# Plasmodium falciparum PF3D7_1426300, Dynein intermediate chain, putative

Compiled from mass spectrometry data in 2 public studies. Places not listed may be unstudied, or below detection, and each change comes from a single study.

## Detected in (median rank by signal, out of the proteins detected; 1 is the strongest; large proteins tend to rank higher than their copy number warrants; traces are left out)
- stage V gametocytes — no. 940 of 2300 (1 study)
- cultured cells — no. 1300 of 4200 (1 study)

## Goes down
- Plasmodium falciparum parasites in cultured human red blood cells, whole cell lysate | GID2 knockout vs wild type | 3.1x (n=5)
- Plasmodium falciparum gametocytes in cultured human red blood cells | GD1 knockout vs wild type, day 5 | 5.6x (n=5)
- Plasmodium falciparum IGP2 gametocytes in cultured human red blood cells | DPL deletion vs wild type, day 6 | 5.6x (n=4)
- Plasmodium falciparum IGP2 gametocytes in cultured human red blood cells | DPL deletion vs wild type, day 9 | 7.4x (n=4)
- Plasmodium falciparum IGP2 gametocytes in cultured human red blood cells | DPL deletion vs wild type, day 12 | 9.3x (n=4)